## ATP5PO ATP synthase subunit O, mitochondrial in Macaca fascicularis [A0A7N9IET0]

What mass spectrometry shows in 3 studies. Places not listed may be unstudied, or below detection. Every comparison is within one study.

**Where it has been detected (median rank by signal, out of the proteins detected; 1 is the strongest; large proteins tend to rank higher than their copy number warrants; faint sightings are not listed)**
* cerebral cortex — no. 390 of 5300 (1 study)
* spinal cord — no. 410 of 5200 (1 study)
* sperm — no. 450 of 1500 (1 study)

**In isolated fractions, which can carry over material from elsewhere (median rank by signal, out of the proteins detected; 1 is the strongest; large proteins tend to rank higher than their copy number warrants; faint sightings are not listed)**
* cerebral cortex, synaptosomes — no. 40 of 7900 (1 study)